Plasmodium falciparum PF3D7_0406700, KLRAQ domain-containing protein

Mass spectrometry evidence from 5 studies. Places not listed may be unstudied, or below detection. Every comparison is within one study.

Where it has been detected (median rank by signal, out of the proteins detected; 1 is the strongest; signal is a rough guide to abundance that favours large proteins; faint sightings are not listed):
- asexual blood stage (Plasmodium falciparum with Homo sapiens): no. 1700 of 5900 (1 study)
- cultured cells (Plasmodium falciparum with Homo sapiens): no. 1200 of 2500 (1 study)
- gametocytes: no. 1700 of 4300 (1 study)
- cultured cells: no. 1900 of 4100 (1 study)

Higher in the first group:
- Plasmodium falciparum parasites in cultured human red blood cells, whole cell lysate; GID2 knockout vs wild type: 1.5× (n=5)

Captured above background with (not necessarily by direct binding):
- streptavidin pull-downs from asynchronous blood-stage Plasmodium falciparum parasites with endogenously tagged AP1 mu subunit and C-terminally fused miniTurbo; rapalog vs no rapalog (C-terminal miniTurbo): 4.3× (n=2)
- streptavidin pull-downs from asynchronous blood-stage Plasmodium falciparum parasites with endogenously tagged AP1 mu subunit and N-terminally fused miniTurbo; rapalog vs no rapalog (N-terminal miniTurbo): 6.2× (n=2)
- anti-FLAG pull-downs from stage V gametocytes of Plasmodium falciparum NF54/iGP2; Pfs230-FLAG pull-down vs wild-type (untagged) pull-down: 3.6× (n=3)